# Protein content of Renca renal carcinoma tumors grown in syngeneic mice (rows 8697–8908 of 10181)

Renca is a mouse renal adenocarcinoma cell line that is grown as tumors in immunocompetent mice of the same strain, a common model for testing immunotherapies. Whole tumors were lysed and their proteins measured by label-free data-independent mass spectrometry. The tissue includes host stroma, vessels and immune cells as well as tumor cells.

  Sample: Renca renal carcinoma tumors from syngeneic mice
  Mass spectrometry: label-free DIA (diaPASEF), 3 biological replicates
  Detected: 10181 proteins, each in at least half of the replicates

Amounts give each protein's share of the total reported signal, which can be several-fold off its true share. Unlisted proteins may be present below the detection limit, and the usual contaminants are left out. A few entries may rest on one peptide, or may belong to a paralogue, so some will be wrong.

Gene name	Protein	Abundance (ppm)	Found in
Poli	DNA polymerase iota	2.1	3/3
Prelid3b	PRELI domain containing protein 3B	2.1	3/3
Fbxo21	F-box only protein 21	2.1	3/3
Pdcd7	Programmed cell death protein 7	2.1	3/3
Eva1b	Protein eva-1 homolog B	2.1	3/3
Ccdc80	Coiled-coil domain-containing protein 80	2.1	3/3
Fos	Protein c-Fos	2.1	3/3
Hoxa7	Homeobox protein Hox-A7	2.1	3/3
Mastl	Serine/threonine-protein kinase greatwall	2.1	3/3
Sac3d1	SAC3 domain-containing protein 1	2.1	3/3
Rad51d	DNA repair protein RAD51 homolog 4	2.1	3/3
Gprc5b	G-protein coupled receptor family C group 5 member B	2.1	2/3
Ca4	Carbonic anhydrase 4	2.1	3/3
Plekha6	Pleckstrin homology domain-containing family A member 6	2.1	3/3
Mapda	N6-Methyl-AMP deaminase	2	3/3
Amdhd1	Probable imidazolonepropionase	2	3/3
Rwdd2b	RWD domain-containing protein 2B	2	3/3
Prkar1b	cAMP-dependent protein kinase type I-beta regulatory subunit	2	3/3
Zkscan1	Zinc finger protein with KRAB and SCAN domains 1	2	3/3
Rffl	E3 ubiquitin-protein ligase rififylin	2	3/3
Ube2e2	Ubiquitin-conjugating enzyme E2 E2	2	3/3
Mxi1	Max-interacting protein 1	2	3/3
Pitpnm2	Membrane-associated phosphatidylinositol transfer protein 2	2	3/3
Retn	Resistin	2	2/3
Nod1	Nucleotide-binding oligomerization domain-containing protein 1	2	3/3
Slamf1	Signaling lymphocytic activation molecule	2	3/3
Zbtb1	Zinc finger and BTB domain-containing protein 1	2	3/3
Nfkbil1	NF-kappa-B inhibitor-like protein 1	2	3/3
Dennd5a	DENN domain-containing protein 5A	2	3/3
Dctd	Deoxycytidylate deaminase	2	2/3
Zdhhc12	Palmitoyltransferase ZDHHC12	2	3/3
Dnal1	Dynein axonemal light chain 1	2	3/3
Erg	Transcriptional regulator ERG	2	3/3
Gata3	Trans-acting T-cell-specific transcription factor GATA-3	2	3/3
Satb2	DNA-binding protein SATB2	2	3/3
Clec11a	C-type lectin domain family 11 member A	2	3/3
Znf672	Zinc finger protein 672	2	3/3
Syp	Synaptophysin	2	2/3
Ropn1l	Ropporin-1-like protein	2	3/3
Bbs10	BBSome complex assembly protein BBS10	2	3/3
Ddit3	DNA damage-inducible transcript 3 protein	2	2/3
Apof	Apolipoprotein F	2	3/3
Znf185	Zinc finger protein 185	2	3/3
Tp53bp2	Apoptosis-stimulating of p53 protein 2	2	3/3
Bcl7a	B-cell CLL/lymphoma 7 protein family member A	2	2/3
Elf1	ETS-related transcription factor Elf-1	2	3/3
Wdr83os	PAT complex subunit Asterix	2	3/3
Rnf166	E3 ubiquitin-protein ligase RNF166	2	3/3
Znf48	Zinc finger protein 48	2	3/3
Nradd	Death domain-containing membrane protein NRADD	2	3/3
Kdm4c	Lysine-specific demethylase 4C	2	3/3
Ang	Angiogenin	2	3/3
Lama2	Laminin subunit alpha-2	2	3/3
Prom1	Prominin-1	2	3/3
Lifr	Leukemia inhibitory factor receptor	2	3/3
Znf260	Zinc finger protein 260	2	3/3
Frmd4b	FERM domain-containing protein 4B	2	2/3
Wrap73	WD repeat-containing protein WRAP73	2	3/3
Sufu	Suppressor of fused homolog	2	3/3
Znf280c	Zinc finger protein 280C	2	3/3
Cldn13	Claudin-13	2	2/3
Ufsp1	Ufm1-specific protease 1	2	3/3
Epc2	Enhancer of polycomb homolog 2	2	3/3
Csrp3	Cysteine and glycine-rich protein 3	2	3/3
Kmt5a	N-lysine methyltransferase KMT5A	2	3/3
Bcl2l2	Bcl-2-like protein 2	2	3/3
Traf3ip2	E3 ubiquitin ligase TRAF3IP2	2	3/3
Med19	Mediator of RNA polymerase II transcription subunit 19	2	3/3
Gkap1	G kinase-anchoring protein 1	2	3/3
Dppa4	Developmental pluripotency-associated protein 4	2	3/3
Paxx	Protein PAXX	2	3/3
Dph3	Diphthamide biosynthesis protein 3	2	3/3
Klf6	Krueppel-like factor 6	2	3/3
Msrb2	Methionine-R-sulfoxide reductase B2, mitochondrial	2	3/3
Slc39a3	Zinc transporter ZIP3	2	3/3
Flywch1	FLYWCH-type zinc finger-containing protein 1	2	3/3
Neo1	Neogenin	2	3/3
Zdhhc16	Palmitoyltransferase ZDHHC16	2	3/3
Col8a1	Collagen alpha-1(VIII) chain	2	3/3
Acvrl1	Activin receptor type-1-like	1.9	3/3
Hyal2	Hyaluronidase-2	1.9	3/3
Fbxl3	F-box/LRR-repeat protein 3	1.9	3/3
Pbx1	Pre-B-cell leukemia transcription factor 1	1.9	3/3
Nek3	Serine/threonine-protein kinase Nek3	1.9	3/3
Cmya5	Cardiomyopathy-associated protein 5	1.9	2/3
Sgip1	SH3-containing GRB2-like protein 3-interacting protein 1	1.9	2/3
Xpnpep2	Xaa-Pro aminopeptidase 2	1.9	2/3
Tcf4	Transcription factor 4	1.9	3/3
Zup1	Zinc finger-containing ubiquitin peptidase 1	1.9	3/3
Tatdn3	Putative deoxyribonuclease TATDN3	1.9	3/3
Nek1	Serine/threonine-protein kinase Nek1	1.9	3/3
Znf263	Zinc finger protein 263	1.9	3/3
Il4r	Interleukin-4 receptor subunit alpha	1.9	3/3
Dagla	Diacylglycerol lipase-alpha	1.9	2/3
G2e3	G2/M phase-specific E3 ubiquitin-protein ligase	1.9	3/3
Ccn1	CCN family member 1	1.9	3/3
Cop1	E3 ubiquitin-protein ligase COP1	1.9	3/3
Yaf2	YY1-associated factor 2	1.9	3/3
Sppl2b	Signal peptide peptidase-like 2B	1.9	3/3
Klhdc2	Kelch domain-containing protein 2	1.9	3/3
Serpina12	Serpin A12	1.9	3/3
Castor1	Cytosolic arginine sensor for mTORC1 subunit 1	1.9	3/3
Evc	EvC complex member EVC	1.9	3/3
Adcy6	Adenylate cyclase type 6	1.9	3/3
Robo2	Roundabout homolog 2	1.9	3/3
Sh3pxd2a	SH3 and PX domain-containing protein 2A	1.9	3/3
Bahd1	Bromo adjacent homology domain-containing 1 protein	1.9	3/3
Mcm10	Protein MCM10 homolog	1.9	3/3
Slc44a3	Choline transporter-like protein 3	1.9	3/3
Mex3b	RNA-binding protein MEX3B	1.9	3/3
Ino80b	INO80 complex subunit B	1.9	3/3
Mtrf1	Peptide chain release factor 1, mitochondrial	1.9	3/3
Rnf135	E3 ubiquitin-protein ligase RNF135	1.9	3/3
Mis18a	Protein Mis18-alpha	1.9	3/3
Lrrc58	Leucine-rich repeat-containing protein 58	1.9	3/3
Btbd9	BTB/POZ domain-containing protein 9	1.9	3/3
Gp9	Platelet glycoprotein IX	1.9	3/3
Inpp5j	Phosphatidylinositol 4,5-bisphosphate 5-phosphatase A	1.9	3/3
Il6st	Interleukin-6 receptor subunit beta	1.9	3/3
Zbtb43	Zinc finger and BTB domain-containing protein 43	1.9	3/3
S100pbp	S100P-binding protein	1.9	3/3
Xrcc3	DNA repair protein XRCC3	1.9	3/3
Narf	Nuclear prelamin A recognition factor	1.9	3/3
Rangrf	Ran guanine nucleotide release factor	1.9	3/3
Slc26a2	Sulfate transporter	1.9	3/3
Suv39h1	Histone-lysine N-methyltransferase SUV39H1	1.9	3/3
Pms2	Mismatch repair endonuclease PMS2	1.9	3/3
Znf609	Zinc finger protein 609	1.9	3/3
Recql4	ATP-dependent DNA helicase Q4	1.9	3/3
Tnks2	Poly [ADP-ribose] polymerase tankyrase-2	1.9	3/3
Trmt2b	tRNA (uracil-5-)-methyltransferase homolog B	1.9	3/3
Stk39	STE20/SPS1-related proline-alanine-rich protein kinase	1.9	3/3
Pomt2	Protein O-mannosyl-transferase 2	1.9	3/3
Asb11	Ankyrin repeat and SOCS box protein 11	1.9	3/3
Fam193b	Protein FAM193B	1.9	3/3
Tmub2	Transmembrane and ubiquitin-like domain-containing protein 2	1.9	3/3
Tlr1	Toll-like receptor 1	1.9	3/3
Aqp5	Aquaporin-5	1.9	3/3
Slc66a1	Lysosomal amino acid transporter 1 homolog	1.9	3/3
Ncoa1	Nuclear receptor coactivator 1	1.9	3/3
Rnf141	RING finger protein 141	1.9	3/3
Znrf1	E3 ubiquitin-protein ligase ZNRF1	1.9	3/3
Anapc11	Anaphase-promoting complex subunit 11	1.9	3/3
Cebpg	CCAAT/enhancer-binding protein gamma	1.9	3/3
Cenpi	Centromere protein I	1.9	3/3
Aasdh	Beta-alanine-activating enzyme	1.9	3/3
Nufip1	FMR1-interacting protein NUFIP1	1.9	3/3
Mcph1	Microcephalin	1.9	3/3
Zfp2	Zinc finger protein ZFP2	1.9	3/3
Nexn	Nexilin	1.9	3/3
Foxo1	Forkhead box protein O1	1.9	3/3
Pstk	L-seryl-tRNA(Sec) kinase	1.9	3/3
Galnt3	Polypeptide N-acetylgalactosaminyltransferase 3	1.9	3/3
Spata13	Spermatogenesis-associated protein 13	1.9	3/3
Fchsd2	F-BAR and double SH3 domains protein 2	1.8	3/3
Nlk	Serine/threonine-protein kinase NLK	1.8	3/3
Paqr4	Progestin and adipoQ receptor family member 4	1.8	3/3
Tnfaip1	BTB/POZ domain-containing adapter for CUL3-mediated RhoA degradation protein 2	1.8	3/3
Sytl1	Synaptotagmin-like protein 1	1.8	3/3
Irf2	Interferon regulatory factor 2	1.8	3/3
Mb21d2	Nucleotidyltransferase MB21D2	1.8	3/3
Zbtb44	Zinc finger and BTB domain-containing protein 44	1.8	2/3
Zscan21	Zinc finger and SCAN domain-containing protein 21	1.8	3/3
Cep68	Centrosomal protein of 68 kDa	1.8	3/3
Pax8	Paired box protein Pax-8	1.8	3/3
Actr3b	Actin-related protein 3B	1.8	2/3
Ttyh3	Protein tweety homolog 3	1.8	3/3
Tm2d1	TM2 domain-containing protein 1	1.8	3/3
Ptges	Prostaglandin E synthase	1.8	2/3
Polr1h	DNA-directed RNA polymerase I subunit RPA12	1.8	3/3
Pkig	cAMP-dependent protein kinase inhibitor gamma	1.8	3/3
Yod1	Ubiquitin thioesterase OTU1	1.8	3/3
Ahi1	Jouberin	1.8	3/3
Irgc	Interferon-inducible GTPase 5	1.8	3/3
F7	Coagulation factor VII	1.8	3/3
Tyw3	tRNA wybutosine-synthesizing protein 3 homolog	1.8	3/3
Pgk2	Phosphoglycerate kinase 2	1.8	2/3
Col7a1	Collagen alpha-1(VII) chain	1.8	3/3
Frs2	Fibroblast growth factor receptor substrate 2	1.8	3/3
Irak3	Interleukin-1 receptor-associated kinase 3	1.8	3/3
Ccdc117	Coiled-coil domain-containing protein 117	1.8	3/3
Fam234b	Protein FAM234B	1.8	3/3
Hoxd10	Homeobox protein Hox-D10	1.8	3/3
Adamtsl4	ADAMTS-like protein 4	1.8	3/3
Arid3a	AT-rich interactive domain-containing protein 3A	1.8	3/3
Znf532	Zinc finger protein 532	1.8	3/3
Tent5a	Terminal nucleotidyltransferase 5A	1.8	3/3
Cep350	Centrosome-associated protein 350	1.8	3/3
Dnaaf2	Protein kintoun	1.8	3/3
Arhgap21	Rho GTPase-activating protein 21	1.8	3/3
Radx	RPA-related protein RADX	1.8	3/3
Ccdc158	Coiled-coil domain-containing protein 158	1.8	2/3
Arsg	Arylsulfatase G	1.8	3/3
Habp4	Intracellular hyaluronan-binding protein 4	1.8	3/3
Cdh23	Cadherin-23	1.8	3/3
Q99KU6	Bombesin receptor-activated protein C6orf89 homolog	1.8	3/3
Pcdhga4	Protocadherin gamma-A4	1.8	3/3
Pik3ip1	Phosphoinositide-3-kinase-interacting protein 1	1.8	3/3
Mtcl3	Microtubule cross-linking factor 3	1.8	3/3
Zfp64	Zinc finger protein 64	1.8	3/3
Msl1	Male-specific lethal 1 homolog	1.8	3/3
Cdca2	Cell division cycle-associated protein 2	1.8	3/3
E2f3	Transcription factor E2F3	1.8	3/3
Pram1	PML-RARA-regulated adapter molecule 1	1.8	3/3
Chsy1	Chondroitin sulfate synthase 1	1.8	3/3
Sfrp1	Secreted frizzled-related protein 1	1.8	3/3
Zranb3	DNA annealing helicase and endonuclease ZRANB3	1.8	3/3
Pick1	PRKCA-binding protein	1.8	2/3
Tlr8	Toll-like receptor 8	1.8	3/3
Slc40a1	Ferroportin	1.8	3/3
Iglc2	Ig lambda-2 chain C region	1.8	3/3
Synpo2	Synaptopodin-2	1.8	3/3